## PRA1 family protein (rabac1), Danio rerio [Q6TNR4]

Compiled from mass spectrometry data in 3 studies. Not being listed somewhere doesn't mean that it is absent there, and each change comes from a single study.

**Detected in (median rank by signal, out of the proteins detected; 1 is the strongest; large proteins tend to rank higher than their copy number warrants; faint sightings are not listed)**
* embryo; rank 2600 of 7700 (1 study)
* liver; rank 3200 of 5200 (1 study)
* PAC2 cells; rank 4100 of 6400 (1 study)